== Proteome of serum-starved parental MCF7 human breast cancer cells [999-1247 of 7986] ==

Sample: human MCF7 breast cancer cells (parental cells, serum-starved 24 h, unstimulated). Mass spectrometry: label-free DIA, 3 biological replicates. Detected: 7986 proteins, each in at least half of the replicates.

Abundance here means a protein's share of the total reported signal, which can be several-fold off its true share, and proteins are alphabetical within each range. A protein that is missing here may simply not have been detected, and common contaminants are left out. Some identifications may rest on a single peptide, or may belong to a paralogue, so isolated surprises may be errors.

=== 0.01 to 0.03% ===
sn-1-specific diacylglycerol lipase ABHD11 (ABHD11) [Q8NFV4]; Complex I assembly factor ACAD9, mitochondrial (ACAD9) [Q9H845]; Apoptotic chromatin condensation inducer in the nucleus (ACIN1) [Q9UKV3]; Double-stranded RNA-specific adenosine deaminase (ADAR) [P55265]; Acireductone dioxygenase (ADI1) [Q9BV57]; Mitochondrial inner membrane m-AAA protease component AFG3L2 (AFG3L2) [Q9Y4W6]; GTP:AMP phosphotransferase AK3, mitochondrial (AK3) [Q9UIJ7]; CD166 antigen (ALCAM) [Q13740]; Methylmalonate-semialdehyde/malonate-semialdehyde dehydrogenase [acylating], mitochondrial (ALDH6A1) [Q02252]; Fructose-bisphosphate aldolase C (ALDOC) [P09972]; AP-1 complex subunit mu-2 (AP1M2) [Q9Y6Q5]; AP-2 complex subunit mu (AP2M1) [Q96CW1]; AP-2 complex subunit sigma (AP2S1) [P53680]; ADP-ribosylation factor GTPase-activating protein 2 (ARFGAP2) [Q8N6H7]; Actin-related protein 2/3 complex subunit 5-like protein (ARPC5L) [Q9BPX5]; Asparagine synthetase [glutamine-hydrolyzing] (ASNS) [P08243].
Copper transport protein ATOX1 (ATOX1) [O00244]; Sodium/potassium-transporting ATPase subunit beta-1 (ATP1B1) [P05026]; ATP synthase F(0) complex subunit j, mitochondrial (ATP5MJ) [P56378]; V-type proton ATPase subunit G 1 (ATP6V1G1) [O75348]; Ataxin-2-like protein (ATXN2L) [Q8WWM7]; D-beta-hydroxybutyrate dehydrogenase, mitochondrial (BDH1) [Q02338]; Bleomycin hydrolase (BLMH) [Q13867]; Ribosome biogenesis protein BRX1 homolog (BRIX1) [Q8TDN6]; eIF5-mimic protein 1 (BZW2) [Q9Y6E2]; Carbonic anhydrase 2 (CA2) [P00918]; F-actin-capping protein subunit alpha-2 (CAPZA2) [P47755]; Cysteine--tRNA ligase, cytoplasmic (CARS1) [P49589]; Cell division cycle and apoptosis regulator protein 1 (CCAR1) [Q8IX12]; Cadherin-1 (CDH1) [P12830]; Centrosomal protein of 44 kDa (CEP44) [Q9C0F1]; Ceramide synthase 2 (CERS2) [Q96G23].
Charged multivesicular body protein 4b (CHMP4B) [Q9H444]; Probable cytosolic iron-sulfur protein assembly protein CIAO1 (CIAO1) [O76071]; CDGSH iron-sulfur domain-containing protein 2 (CISD2) [Q8N5K1]; Cytoskeleton-associated protein 5 (CKAP5) [Q14008]; Chloride intracellular channel protein 4 (CLIC4) [Q9Y696]; Methylosome subunit pICln (CLNS1A) [P54105]; Clustered mitochondria protein homolog (CLUH) [O75153]; Carboxymethylenebutenolidase homolog (CMBL) [Q96DG6]; Calponin-2 (CNN2) [Q99439]; Coatomer subunit gamma-1 (COPG1) [Q9Y678]; Coatomer subunit zeta-1 (COPZ1) [P61923]; Copine-1 (CPNE1) [Q99829]; Cleavage and polyadenylation specificity factor subunit 6 (CPSF6) [Q16630]; Cleavage and polyadenylation specificity factor subunit 7 (CPSF7) [Q8N684]; Quinone oxidoreductase (CRYZ) [Q08257]; Quinone oxidoreductase-like protein 1 (CRYZL1) [O95825].
Tyrosine-protein kinase CSK (CSK) [P41240]; Casein kinase II subunit beta (CSNK2B) [P67870]; Cysteine and glycine-rich protein 1 (CSRP1) [P21291]; Cleavage stimulation factor subunit 2 (CSTF2) [P33240]; Lysosomal protective protein (CTSA) [P10619]; Protein CutA (CUTA) [O60888]; CYFIP-related Rac1 interactor B (CYRIB) [Q9NUQ9]; Small ribosomal subunit protein mS29 (DAP3) [P51398]; Acyl-CoA-binding protein (DBI) [P07108]; DDB1- and CUL4-associated factor 7 (DCAF7) [P61962]; ATP-dependent RNA helicase DDX18 (DDX18) [Q9NVP1]; Probable ATP-dependent RNA helicase DDX23 (DDX23) [Q9BUQ8]; Diablo IAP-binding mitochondrial protein (DIABLO) [Q9NR28]; Protein diaphanous homolog 1 (DIAPH1) [O60610]; DnaJ homolog subfamily A member 2 (DNAJA2) [O60884]; DnaJ homolog subfamily B member 1 (DNAJB1) [P25685].
DnaJ homolog subfamily C member 7 (DNAJC7) [Q99615]; DnaJ homolog subfamily C member 9 (DNAJC9) [Q8WXX5]; Dynamin-1-like protein (DNM1L) [O00429]; Dolichol-phosphate mannosyltransferase subunit 1 (DPM1) [O60762]; Developmentally-regulated GTP-binding protein 1 (DRG1) [Q9Y295]; Cytoplasmic dynein 1 intermediate chain 2 (DYNC1I2) [Q13409]; Eukaryotic translation initiation factor 3 subunit H (EIF3H) [O15372]; Eukaryotic translation initiation factor 3 subunit K (EIF3K) [Q9UBQ5]; Zinc phosphodiesterase ELAC protein 2 (ELAC2) [Q9BQ52]; ER membrane protein complex subunit 1 (EMC1) [Q8N766]; Ribosomal RNA small subunit methyltransferase NEP1 (EMG1) [Q92979]; FAS-associated factor 2 (FAF2) [Q96CS3]; Protein FAM162A (FAM162A) [Q96A26]; Peptidyl-prolyl cis-trans isomerase FKBP1A (FKBP1A) [P62942]; Peptidyl-prolyl cis-trans isomerase FKBP2 (FKBP2) [P26885]; Filamin-C (FLNC) [Q14315].
pre-rRNA 2'-O-ribose RNA methyltransferase FTSJ3 (FTSJ3) [Q8IY81]; Glycine--tRNA ligase (GARS1) [P41250]; Glutamine amidotransferase-like class 1 domain-containing protein 3, mitochondrial (GATD3) [P0DPI2]; Lysosomal acid glucosylceramidase (GBA1) [P04062]; Grancalcin (GCA) [P28676]; Gem-associated protein 5 (GEMIN5) [Q8TEQ6]; Growth hormone-inducible transmembrane protein (GHITM) [Q9H3K2]; Golgi apparatus protein 1 (GLG1) [Q92896]; Guanine nucleotide-binding protein subunit alpha-13 (GNA13) [Q14344]; Guanine nucleotide-binding protein G(i) subunit alpha-3 (GNAI3) [P08754]; Glucosamine-6-phosphate deaminase 1 (GNPDA1) [P46926]; COP9 signalosome complex subunit 1 (GPS1) [Q13098]; G-rich sequence factor 1 (GRSF1) [Q12849]; General transcription factor IIF subunit 2 (GTF2F2) [P13984]; GTP-binding protein 4 (GTPBP4) [Q9BZE4]; Very-long-chain (3R)-3-hydroxyacyl-CoA dehydratase 3 (HACD3) [Q9P035].
Histone acetyltransferase type B catalytic subunit (HAT1) [O14929]; Heterochromatin protein 1-binding protein 3 (HP1BP3) [Q5SSJ5]; Heat shock 70 kDa protein 4L (HSPA4L) [O95757]; Huntingtin-interacting protein K (HYPK) [Q9NX55]; Isocitrate dehydrogenase [NAD] subunit beta, mitochondrial (IDH3B) [O43837]; Inosine-5'-monophosphate dehydrogenase 1 (IMPDH1) [P20839]; Jupiter microtubule associated homolog 1 (JPT1) [Q9UK76]; Junction plakoglobin (JUP) [P14923]; LINE-1 retrotransposable element ORF1 protein (L1RE1) [Q9UN81]; Ragulator complex protein LAMTOR1 (LAMTOR1) [Q6IAA8]; Galectin-3-binding protein (LGALS3BP) [Q08380]; DNA ligase 1 (LIG1) [P18858]; Lon protease homolog, mitochondrial (LONP1) [P36776]; Lanosterol synthase (LSS) [P48449]; Mitogen-activated protein kinase 1 (MAPK1) [P28482]; Myristoylated alanine-rich C-kinase substrate (MARCKS) [P29966].
Muscleblind-like protein 1 (MBNL1) [Q9NR56]; NADP-dependent malic enzyme (ME1) [P48163]; LRP chaperone MESD (MESD) [Q14696]; Molybdopterin synthase catalytic subunit (MOCS2) [O96007]; Mannosyl-oligosaccharide glucosidase (MOGS) [Q13724]; Large ribosomal subunit protein bL17m (MRPL17) [Q9NRX2]; Large ribosomal subunit protein uL23m (MRPL23) [Q16540]; Large ribosomal subunit protein mL43 (MRPL43) [Q8N983]; Large ribosomal subunit protein bL9m (MRPL9) [Q9BYD2]; Small ribosomal subunit protein mS22 (MRPS22) [P82650]; Small ribosomal subunit protein uS7m (MRPS7) [Q9Y2R9]; mRNA turnover protein 4 homolog (MRTO4) [Q9UKD2]; Microtubule cross-linking factor 2 (MTCL2) [O94964]; Protein LYRIC (MTDH) [Q86UE4]; Myeloid-derived growth factor (MYDGF) [Q969H8]; Unconventional myosin-Ic (MYO1C) [O00159].
N-acetyl-D-glucosamine kinase (NAGK) [Q9UJ70]; Alpha-soluble NSF attachment protein (NAPA) [P54920]; RNA cytidine acetyltransferase (NAT10) [Q9H0A0]; NADH dehydrogenase [ubiquinone] 1 alpha subcomplex subunit 5 (NDUFA5) [Q16718]; NADH dehydrogenase [ubiquinone] 1 alpha subcomplex subunit 9, mitochondrial (NDUFA9) [Q16795]; Acyl carrier protein, mitochondrial (NDUFAB1) [O14561]; NADH dehydrogenase [ubiquinone] 1 beta subcomplex subunit 1 (NDUFB1) [O75438]; NADH dehydrogenase [ubiquinone] 1 beta subcomplex subunit 10 (NDUFB10) [O96000]; 28S rRNA (cytosine(4447)-C(5))-methyltransferase (NOP2) [P46087]; NudC domain-containing protein 1 (NUDCD1) [Q96RS6]; Serine/threonine-protein kinase OSR1 (OXSR1) [O95747]; Bifunctional 3'-phosphoadenosine 5'-phosphosulfate synthase 1 (PAPSS1) [O43252]; Partitioning defective 6 homolog beta (PARD6B) [Q9BYG5]; Poly [ADP-ribose] polymerase 1 (PARP1) [P09874]; PEST proteolytic signal-containing nuclear protein (PCNP) [Q8WW12]; Prenylcysteine oxidase 1 (PCYOX1) [Q9UHG3].
Programmed cell death protein 10 (PDCD10) [Q9BUL8]; Proline-, glutamic acid- and leucine-rich protein 1 (PELP1) [Q8IZL8]; Xaa-Pro dipeptidase (PEPD) [P12955]; Prefoldin subunit 4 (PFDN4) [Q9NQP4]; ATP-dependent 6-phosphofructokinase, liver type (PFKL) [P17858]; Phosphoacetylglucosamine mutase (PGM3) [O95394]; Membrane-associated progesterone receptor component 2 (PGRMC2) [O15173]; Perilipin-3 (PLIN3) [O60664]; Plastin-3 (PLS3) [P13797]; Phosphomevalonate kinase (PMVK) [Q15126]; Pinin (PNN) [Q9H307]; Polymerase delta-interacting protein 2 (POLDIP2) [Q9Y2S7]; DNA-directed RNA polymerases I, II, and III subunit RPABC1 (POLR2E) [P19388]; NADPH--cytochrome P450 reductase (POR) [P16435]; Peptidyl-prolyl cis-trans isomerase F, mitochondrial (PPIF) [P30405]; Serine/threonine-protein phosphatase 5 (PPP5C) [P53041].
Polyglutamine-binding protein 1 (PQBP1) [O60828]; Prolyl endopeptidase (PREP) [P48147]; Phosphatidylinositol 3,4,5-trisphosphate-dependent Rac exchanger 1 protein (PREX1) [Q8TCU6]; cAMP-dependent protein kinase type I-alpha regulatory subunit (PRKAR1A) [P10644]; cAMP-dependent protein kinase type II-alpha regulatory subunit (PRKAR2A) [P13861]; U4/U6 small nuclear ribonucleoprotein Prp31 (PRPF31) [Q8WWY3]; 26S proteasome regulatory subunit 6B (PSMC4) [P43686]; 26S proteasome non-ATPase regulatory subunit 12 (PSMD12) [O00232]; Paraspeckle component 1 (PSPC1) [Q8WXF1]; Putative peptidyl-tRNA hydrolase PTRHD1 (PTRHD1) [Q6GMV3]; Glycogen phosphorylase, brain form (PYGB) [P11216]; Ras-related protein Rab-10 (RAB10) [P61026]; Ras-related protein Rab-14 (RAB14) [P61106]; Ras-related protein Rab-18 (RAB18) [Q9NP72]; Ras-related protein Rab-1A (RAB1A) [P62820]; Ras-related protein Rab-21 (RAB21) [Q9UL25].
Ras-related protein Rab-5C (RAB5C) [P51148]; Ras-related protein Rab-6A (RAB6A) [P20340]; Histone-binding protein RBBP7 (RBBP7) [Q16576]; RNA-binding protein 25 (RBM25) [P49756]; E3 ubiquitin-protein ligase RBX1 (RBX1) [P62877]; 2-iminobutanoate/2-iminopropanoate deaminase (RIDA) [P52758]; Ras and Rab interactor 1 (RIN1) [Q13671]; RNA-binding protein RO60 (RO60) [P10155]; Large ribosomal subunit protein eL43 (RPL37A) [P61513]; Ribonucleoside-diphosphate reductase subunit M2 (RRM2) [P31350]; Ribosomal RNA processing protein 1 homolog A (RRP1) [P56182]; Deoxynucleoside triphosphate triphosphohydrolase SAMHD1 (SAMHD1) [Q9Y3Z3]; Sorting and assembly machinery component 50 homolog (SAMM50) [Q9Y512]; SAP30-binding protein (SAP30BP) [Q9UHR5]; Small COPII coat GTPase SAR1A (SAR1A) [Q9NR31]; Saccharopine dehydrogenase-like oxidoreductase (SCCPDH) [Q8NBX0].
Stearoyl-CoA desaturase (SCD) [O00767]; N-terminal kinase-like protein (SCYL1) [Q96KG9]; Succinate dehydrogenase [ubiquinone] flavoprotein subunit, mitochondrial (SDHA) [P31040]; Signal peptidase complex catalytic subunit SEC11A (SEC11A) [P67812]; Protein SEC13 homolog (SEC13) [P55735]; Protein transport protein Sec61 subunit gamma (SEC61G) [P60059]; Methanethiol oxidase (SELENBP1) [Q13228]; Selenide, water dikinase 1 (SEPHS1) [P49903]; Septin-11 (SEPTIN11) [Q9NVA2]; Serpin B6 (SERPINB6) [P35237]; Splicing factor 1 (SF1) [Q15637]; 14-3-3 protein sigma (SFN) [P31947]; Adapter SH3BGRL (SH3BGRL) [O75368]; Shootin-1 (SHTN1) [A0MZ66]; U5 small nuclear ribonucleoprotein 40 kDa protein (SNRNP40) [Q96DI7]; U1 small nuclear ribonucleoprotein C (SNRPC) [P09234].
SNW domain-containing protein 1 (SNW1) [Q13573]; Sorting nexin-12 (SNX12) [Q9UMY4]; Sorting nexin-3 (SNX3) [O60493]; Signal peptidase complex subunit 1 (SPCS1) [Q9Y6A9]; Kunitz-type protease inhibitor 2 (SPINT2) [O43291]; Signal recognition particle subunit SRP72 (SRP72) [O76094]; Serine/arginine-rich splicing factor 11 (SRSF11) [Q05519]; Serine/arginine-rich splicing factor 5 (SRSF5) [Q13243]; Dolichyl-diphosphooligosaccharide--protein glycosyltransferase subunit STT3A (STT3A) [P46977]; Synapse-associated protein 1 (SYAP1) [Q96A49]; Synaptogyrin-2 (SYNGR2) [O43760]; Translational activator of cytochrome c oxidase 1 (TACO1) [Q9BSH4]; Deoxyribonuclease TATDN1 (TATDN1) [Q6P1N9]; THO complex subunit 3 (THOC3) [Q96J01]; Mitochondrial import inner membrane translocase subunit TIM44 (TIMM44) [O43615]; Mitochondrial import inner membrane translocase subunit TIM50 (TIMM50) [Q3ZCQ8].
Triokinase/FMN cyclase (TKFC) [Q3LXA3]; Transmembrane emp24 domain-containing protein 2 (TMED2) [Q15363]; Transmembrane emp24 domain-containing protein 9 (TMED9) [Q9BVK6]; Mitochondrial import receptor subunit TOM22 homolog (TOMM22) [Q9NS69]; Mitochondrial import receptor subunit TOM5 homolog (TOMM5) [Q8N4H5]; DNA topoisomerase 2-beta (TOP2B) [Q02880]; Tropomyosin alpha-4 chain (TPM4) [P67936]; Tetratricopeptide repeat protein 1 (TTC1) [Q99614]; Tetratricopeptide repeat protein 39A (TTC39A) [Q5SRH9]; U2 snRNP-associated SURP motif-containing protein (U2SURP) [O15042]; Ubiquitin-associated protein 2-like (UBAP2L) [Q14157]; Ubiquitin-conjugating enzyme E2 variant 2 (UBE2V2) [Q15819]; Ubiquitin carboxyl-terminal hydrolase isozyme L5 (UCHL5) [Q9Y5K5]; UDP-glucose 6-dehydrogenase (UGDH) [O60701]; Uridine 5'-monophosphate synthase (UMPS) [P11172]; Ubiquitin carboxyl-terminal hydrolase 10 (USP10) [Q14694].
Ubiquitin carboxyl-terminal hydrolase 7 (USP7) [Q93009]; Prefoldin subunit 3 (VBP1) [P61758]; Vacuolar protein-sorting-associated protein 25 (VPS25) [Q9BRG1]; Vacuolar protein sorting-associated protein 29 (VPS29) [Q9UBQ0]; Vacuolar protein sorting-associated protein 45 (VPS45) [Q9NRW7]; Vacuolar protein sorting-associated protein 4B (VPS4B) [O75351]; Exportin-5 (XPO5) [Q9HAV4]; DNA repair protein XRCC1 (XRCC1) [P18887]; CAAX prenyl protease 1 homolog (ZMPSTE24) [O75844].